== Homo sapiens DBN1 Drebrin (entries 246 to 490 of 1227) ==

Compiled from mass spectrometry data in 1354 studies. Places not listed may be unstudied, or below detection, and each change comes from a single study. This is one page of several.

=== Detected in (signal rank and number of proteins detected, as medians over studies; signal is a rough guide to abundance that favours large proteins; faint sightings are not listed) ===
- teratoma: rank 450 of 3400 (1 study)
- Huh7 cells (Homo sapiens with Dengue virus): rank 330 of 1800 (1 study)
- OV231 cells: rank 670 of 7200 (1 study)
- skeletal muscle myotubes: rank 460 of 3400 (2 studies, 350 to 570)
- tumor: rank 620 of 6200 (1 study)
- 143B cells: rank 530 of 4500 (1 study)
- MAST109 cells: rank 740 of 8700 (1 study)
- 293T cells (Homo sapiens with Severe acute respiratory syndrome coronavirus 2): rank 690 of 7600 (1 study)
- MIA PaCa-2 cells: rank 570 of 5100 (13 studies, middle half 500 to 830)
- myoblasts: rank 410 of 2700 (2 studies, 160 to 660)
- QBI-293 cells: rank 660 of 7000 (1 study)
- H1975 cells: rank 440 of 3000 (1 study)
- renal proximal tubular epithelial cells (Homo sapiens with BK polyomavirus): rank 700 of 7500 (1 study)
- SK-N-BE(2)-C cells: rank 550 of 4700 (1 study)
- low-grade serous ovarian carcinoma cell lines: rank 600 of 5500 (1 study)
- OCI-AML3 cells: rank 520 of 4100 (3 studies, 290 to 760)
- HGEK-16 gingival keratinocytes (Homo sapiens with Aggregatibacter aphrophilus with Aggregatibacter actinomycetemcomitans): rank 470 of 3300 (1 study)
- cholangiocytes: rank 710 of 7500 (1 study)
- pancreatic duct-like organoids: rank 590 of 5200 (2 studies, 370 to 800)
- SK-OV-3 cells: rank 510 of 3900 (5 studies, 210 to 1100)
- HSMM-C3 cells: rank 530 of 4100 (1 study)
- DAOY cells: rank 640 of 5900 (2 studies, 240 to 1000)
- Mast97 cells: rank 780 of 8700 (1 study)
- Huh7 xenograft tumor (Homo sapiens with Mus musculus): rank 550 of 4400 (1 study)
- SW1710 cells: rank 420 of 2500 (1 study)
- MDA-MB-436 cells: rank 340 of 1600 (1 study)
- MDA-MB-468 cells: rank 640 of 5600 (5 studies, 500 to 1600)
- HGEK-16 gingival keratinocytes: rank 470 of 3100 (1 study)
- LM2 cells: rank 730 of 7400 (1 study)
- iPSC-derived neural stem cells: rank 330 of 1500 (1 study)
- LPS141 cells: rank 700 of 6600 (1 study)
- dermal fibroblasts: rank 610 of 5000 (9 studies, middle half 480 to 850)
- SaOS-2 cells: rank 720 of 7000 (1 study)
- cardiac organoids: rank 630 of 5200 (2 studies, 510 to 740)
- SKOV3-IP1 cells: rank 690 of 6300 (1 study)
- cardiac fibroblasts: rank 490 of 3200 (2 studies, 360 to 630)
- BT-474 cells: rank 670 of 5800 (4 studies, 440 to 990)
- 451Lu cells: rank 550 of 4000 (1 study)
- cancer cell lines: rank 740 of 6900 (2 studies, 640 to 830)
- BEAS-2B cells: rank 630 of 5100 (2 studies, 280 to 990)
- SCC13 cells: rank 580 of 4400 (1 study)
- SET-2 cells: rank 680 of 5900 (1 study)
- A-498 cells: rank 650 of 5300 (2 studies, 640 to 660)
- LNCaP AI cells: rank 730 of 6700 (1 study)
- SW480 cells: rank 720 of 6500 (9 studies, middle half 480 to 920)
- HFE cells: rank 370 of 1700 (1 study)
- RKO cells: rank 650 of 5200 (9 studies, middle half 430 to 810)
- EBC-1 cells: rank 640 of 5000 (2 studies, 400 to 880)
- PNT1A cells: rank 660 of 5300 (1 study)
- PC-3 cells: rank 690 of 5800 (10 studies, middle half 470 to 870)
- foreskin fibroblasts: rank 500 of 3000 (3 studies, 320 to 720)
- SU-DIPGXIII cells: rank 470 of 2600 (1 study)
- brain: rank 630 of 4700 (5 studies, 430 to 1200)
- CaOV3 cells: rank 660 of 5000 (1 study)
- HGEK-16 gingival keratinocytes (Homo sapiens with Aggregatibacter aphrophilus): rank 530 of 3300 (1 study)
- OMM2.3 cells: rank 530 of 3300 (1 study)
- cytotrophoblast progenitor cells: rank 500 of 2900 (1 study)
- JJN-3 cells: rank 860 of 8400 (1 study)
- 1BR3-hTERT cells: rank 810 of 7400 (1 study)
- SNU-423 cells: rank 770 of 6600 (1 study)
- T24 cells: rank 630 of 4400 (4 studies, 420 to 1700)
- UM-UC-3 cells: rank 610 of 4100 (2 studies, 570 to 660)
- SF188 cells: rank 500 of 2800 (1 study)
- H1299 cells: rank 820 of 7300 (3 studies, 760 to 930)
- Ishikawa cells: rank 700 of 5400 (2 studies, 690 to 710)
- JeKo-1 cells: rank 710 of 5500 (1 study)
- A673 cells: rank 740 of 5900 (2 studies, 630 to 840)
- iPSC-derived neural stem cells (Homo sapiens with Dengue virus): rank 370 of 1500 (1 study)
- N/TERT-1 keratinocytes: rank 800 of 6900 (1 study)
- brown adipocytes: rank 540 of 3100 (1 study)
- 2102Ep cells: rank 550 of 3200 (1 study)
- MO3.13 cells: rank 420 of 1800 (4 studies, 210 to 1000)
- PSN1 cells: rank 930 of 8900 (1 study)
- COR-L24 cells: rank 910 of 8500 (1 study)
- HPB-ALL cells: rank 560 of 3200 (1 study)
- brainstem organoids: rank 540 of 3000 (1 study)
- iPSC-derived neural stem cells (Homo sapiens with Zika virus): rank 390 of 1500 (1 study)
- coronary artery smooth muscle cells: rank 610 of 3600 (2 studies, 420 to 800)
- myotubes: rank 510 of 2500 (3 studies, 200 to 1300)
- RPE1 cells: rank 630 of 3800 (4 studies, 300 to 820)
- GAMG cells: rank 850 of 7000 (2 studies, 830 to 870)
- HEL cells: rank 760 of 5500 (1 study)
- HGEK-16 gingival keratinocytes (Homo sapiens with Aggregatibacter actinomycetemcomitans): rank 590 of 3300 (1 study)
- iPSC-derived endothelial cells: rank 840 of 6700 (1 study)
- motor cortex: rank 570 of 3000 (1 study)
- pancreatic tumor: rank 750 of 5100 (4 studies, 710 to 1200)
- Tig120 fibroblasts: rank 620 of 3500 (1 study)
- D283 Med cells: rank 1000 of 9600 (1 study)
- glioblastoma: rank 620 of 3400 (8 studies, middle half 450 to 830)
- gastric cancer cell lines: rank 920 of 7500 (1 study)
- HEK293T cells (Homo sapiens with Human immunodeficiency virus 2): rank 310 of 820 (1 study)
- H1688 cells: rank 500 of 2200 (1 study)
- lymph node perfusate: rank 410 of 1500 (1 study)
- SW620 cells: rank 770 of 5000 (6 studies, 420 to 1600)
- U251 cells: rank 800 of 5400 (3 studies, 730 to 1300)
- Caco-2 cells (Homo sapiens with Severe acute respiratory syndrome coronavirus 2): rank 780 of 5100 (4 studies, 520 to 1400)
- intracellular in epithelial cells (Pseudomonas aeruginosa with Homo sapiens): rank 710 of 4200 (1 study)
- KCNR cells: rank 1000 of 8700 (1 study)
- patient-derived glioblastoma cells: rank 700 of 4100 (1 study)
- white matter: rank 610 of 3100 (4 studies, 250 to 1200)
- ALL-SIL cells: rank 630 of 3300 (1 study)
- HBEC3-KT cells: rank 750 of 4600 (1 study)
- glomeruli: rank 690 of 3800 (2 studies, 600 to 770)
- pancreatic cancer cells: rank 880 of 6300 (3 studies, 330 to 1800)
- MOLT-16 cells: rank 640 of 3400 (1 study)
- PEO1 cells: rank 880 of 6300 (1 study)
- KG-1 cells: rank 860 of 6000 (1 study)
- Caki-2 cells: rank 640 of 3300 (1 study)
- Merkel cell carcinoma xenograft tumor (Homo sapiens with Mus musculus): rank 1200 of 11000 (1 study)
- HCCLM3 cells: rank 860 of 5800 (1 study)
- LOUCY cells: rank 680 of 3600 (1 study)
- EA.hy926 cells: rank 1000 of 7900 (2 studies, 920 to 1100)
- 786-O cells: rank 520 of 2200 (1 study)
- bone marrow mesenchymal progenitor cells: rank 660 of 3500 (1 study)
- SGBS preadipocytes: rank 580 of 2600 (1 study)
- BJ fibroblasts: rank 560 of 2500 (1 study)
- frontal cortex: rank 670 of 3500 (6 studies, 480 to 1200)
- A549 cells (Homo sapiens with Influenza B virus): rank 830 of 5300 (1 study)
- N/TERT keratinocytes: rank 780 of 4700 (1 study)
- SKM-1 cells: rank 880 of 6000 (1 study)
- osteoblasts: rank 960 of 7100 (1 study)
- middle temporal gyrus: rank 650 of 3200 (1 study)
- temporal cortex: rank 800 of 4800 (2 studies, 790 to 810)
- sensorimotor cortex: rank 650 of 3200 (1 study)
- cultured cancer cells: rank 1100 of 8300 (1 study)
- amygdala: rank 480 of 1700 (1 study)
- A549 cells (Homo sapiens with Human adenovirus C serotype 5): rank 870 of 5600 (1 study)
- HEK293T cells: rank 820 of 4900 (49 studies, middle half 500 to 1100)
- SUP-T1 cells: rank 600 of 2700 (2 studies, 440 to 760)
- bone marrow stromal stem cells: rank 710 of 3700 (1 study)
- H226 cells: rank 660 of 3100 (1 study)
- HEK293 cells: rank 860 of 5500 (52 studies, middle half 690 to 1200)
- HD-MB03 cells: rank 770 of 4300 (2 studies, 580 to 960)
- SUM159PT cells: rank 880 of 5600 (6 studies, 460 to 1900)
- UMRC-2 cells: rank 580 of 2400 (1 study)
- ovarian clear cell carcinoma cells: rank 920 of 6100 (1 study)
- ACHN cells: rank 690 of 3400 (1 study)
- MCF7 and T47D cells: rank 1000 of 7400 (1 study)
- retinal pigment epithelium: rank 1000 of 7100 (1 study)
- cultured adipocytes: rank 920 of 6000 (1 study)
- keratinocytes: rank 760 of 4000 (5 studies, 600 to 790)
- Burkitt lymphoma tumor: rank 840 of 4900 (1 study)
- pericytes (Homo sapiens with Severe acute respiratory syndrome coronavirus 2): rank 970 of 6500 (1 study)
- stem cell-derived cardiomyocyte aggregates: rank 760 of 4000 (1 study)
- epidermal keratinocytes: rank 560 of 2100 (2 studies, 510 to 600)
- OCI-Ly1 cells: rank 1100 of 7900 (1 study)
- NCI-H1975 cells: rank 910 of 5500 (2 studies, 700 to 1100)
- fibroblasts (Homo sapiens with human cytomegalovirus): rank 1000 of 6600 (1 study)
- prostate cancer cells: rank 1000 of 7100 (3 studies, 290 to 1100)
- SW48 cells: rank 710 of 3400 (1 study)
- U-87 MG cells: rank 1100 of 7900 (2 studies)
- LN-18 cells: rank 580 of 2300 (1 study)
- SK-MEL-28 cells: rank 1300 of 11000 (1 study)
- HUVEC-CS cells: rank 950 of 5900 (1 study)
- NCI-H1650 cells: rank 710 of 3300 (1 study)
- urothelial cells: rank 1100 of 7500 (1 study)
- valve interstitial cells: rank 1100 of 7600 (1 study)
- MKL-1 cells (Homo sapiens with Merkel cell polyomavirus): rank 780 of 3900 (1 study)
- testicular peritubular cells: rank 630 of 2600 (2 studies, 600 to 660)
- NCI-H2030 cells: rank 930 of 5600 (2 studies, 910 to 960)
- bronchial epithelial cells: rank 760 of 3700 (3 studies, 230 to 920)
- A549-ACE2 cells (Homo sapiens with Severe acute respiratory syndrome coronavirus 2): rank 950 of 5700 (3 studies, 700 to 2400)
- urothelial cells (Homo sapiens with BK polyomavirus): rank 1100 of 7500 (1 study)
- A375 cells: rank 960 of 5800 (15 studies, middle half 690 to 1200)
- A549-ACE2 cells: rank 950 of 5700 (3 studies, 740 to 2400)
- high-grade glioma: rank 740 of 3500 (2 studies, 640 to 850)
- intrahepatic cholangiocarcinoma cell lines: rank 650 of 2700 (1 study)
- RPMI 8226 cells: rank 880 of 4900 (1 study)
- hCMEC/D3 cells: rank 940 of 5500 (2 studies, 580 to 1300)
- A549-hACE2 cells (Homo sapiens with Severe acute respiratory syndrome coronavirus 2): rank 1000 of 6700 (1 study)
- prefrontal cortex: rank 520 of 1600 (3 studies, 380 to 570)
- ES-2 cells: rank 890 of 4800 (1 study)
- THP-1 cells (Homo sapiens with Mycobacterium marinum): rank 710 of 3100 (1 study)
- T-REx-293 cells: rank 1100 of 7100 (2 studies, 790 to 1400)
- AC16 cells: rank 1000 of 6500 (2 studies, 360 to 1700)
- 293T cells: rank 950 of 5400 (2 studies, 680 to 1200)
- peripheral blood mononuclear cells: rank 1000 of 6100 (4 studies, 460 to 3300)
- Caco-2 cells: rank 900 of 4900 (6 studies, 560 to 1200)
- gingival fibroblasts (Homo sapiens with Human alphaherpesvirus 1): rank 930 of 5200 (1 study)
- JHOC-5 cells: rank 1100 of 6900 (2 studies, 1000 to 1100)
- HEK293T cells (Homo sapiens with Severe acute respiratory syndrome coronavirus 2): rank 940 of 5200 (1 study)
- HFE145 cells: rank 630 of 2400 (1 study)
- HSB-2 cells: rank 750 of 3300 (1 study)
- A549 cells (Homo sapiens with Influenza A virus): rank 1100 of 7100 (4 studies, 770 to 2400)
- synovial membrane: rank 1100 of 7000 (1 study)
- NCI-H292 cells: rank 1000 of 6000 (1 study)
- melanoma: rank 1100 of 7300 (3 studies, 1100 to 1900)
- pancreatic tumor stroma: rank 580 of 1900 (1 study)
- T-ALL cells: rank 920 of 4800 (2 studies, 120 to 1700)
- bladder cancer cell lines: rank 930 of 4900 (1 study)
- granulosa cells: rank 850 of 4000 (4 studies, 690 to 1700)
- A549-hACE2 cells: rank 1100 of 6700 (1 study)
- iPSC-derived cardioids: rank 910 of 4600 (1 study)
- OE33 cells: rank 910 of 4600 (2 studies, 710 to 1100)
- pericytes (Homo sapiens with Human immunodeficiency virus 1 with Severe acute respiratory syndrome coronavirus 2): rank 1100 of 6500 (1 study)
- CCRF-CEM cells: rank 820 of 3600 (1 study)
- MM6 cells: rank 1100 of 5900 (1 study)
- C-33 A cells: rank 500 of 1400 (1 study)
- Caki-1 cells: rank 800 of 3400 (1 study)
- A549-ACE2 cells (Homo sapiens with Severe acute respiratory syndrome-related coronavirus): rank 1000 of 5700 (1 study)
- amnion: rank 630 of 2100 (1 study)
- dentate gyrus: rank 960 of 4900 (1 study)
- glomerulus: rank 590 of 1800 (4 studies, 480 to 670)
- A375R cells: rank 1000 of 5600 (1 study)
- WM239A cells: rank 1200 of 7200 (1 study)
- temporal lobe: rank 860 of 3800 (1 study)
- olfactory bulb: rank 770 of 3000 (2 studies, 410 to 1100)
- choroid plexus organoids: rank 1100 of 6300 (1 study)
- HPDE cells: rank 710 of 2500 (1 study)
- 92-1 cells: rank 760 of 2900 (1 study)
- MelJuSo cells: rank 1000 of 5000 (2 studies, 610 to 1400)
- HCA2 fibroblasts: rank 620 of 2000 (1 study)
- ovarian tumor: rank 1200 of 7300 (3 studies, 520 to 2200)
- SW1990 cells: rank 1200 of 7000 (1 study)
- BPH1 cells: rank 560 of 1600 (1 study)
- Huh-7 Lunet cells: rank 740 of 2700 (1 study)
- MCF10A cells: rank 850 of 3400 (11 studies, middle half 750 to 1200)
- Flp-In 293 cells: rank 1300 of 7700 (1 study)
- occipital cortex: rank 900 of 3800 (1 study)
- skin tumor: rank 1200 of 6500 (1 study)
- HEK293A cells: rank 970 of 4400 (1 study)
- SNU-475 cells: rank 470 of 1000 (1 study)
- dermis: rank 700 of 2300 (3 studies, 440 to 1600)
- substantia nigra: rank 1000 of 4800 (3 studies, 600 to 1400)
- OPM-2 cells: rank 1300 of 8100 (1 study)
- P12-ICHIKAWA cells: rank 860 of 3300 (1 study)
- Hs68 cells: rank 510 of 1200 (1 study)
- bone marrow stromal cells: rank 790 of 2800 (2 studies, 530 to 1100)
- trophoblast stem cells: rank 1100 of 5200 (2 studies, 480 to 1700)
- HT-29 cells: rank 1300 of 7500 (5 studies, 650 to 2300)
- spleen: rank 870 of 3200 (1 study)
- hepatic progenitor cells: rank 890 of 3400 (1 study)
- hTERT-BJ-5ta fibroblasts: rank 740 of 2300 (1 study)
- HEK293T cells (Homo sapiens with Human immunodeficiency virus 1): rank 460 of 890 (1 study)
- HCC38 cells: rank 480 of 960 (1 study)
- HT-1080 cells: rank 1100 of 5000 (5 studies, 590 to 1500)
- NCI-H1568 cells: rank 1300 of 7200 (1 study)
- H441 cells: rank 1400 of 7600 (3 studies, 48 to 1700)
- myospheres: rank 770 of 2500 (1 study)
- umbilical artery: rank 350 of 500 (1 study)
- LP-1 cells: rank 1400 of 8100 (1 study)
- diffuse intrinsic pontine glioma cells: rank 800 of 2600 (1 study)
- umbilical cord blood: rank 730 of 2200 (1 study)
- pancreatic β-like cell spheroids: rank 760 of 2400 (1 study)
- HBLAK cells: rank 770 of 2400 (1 study)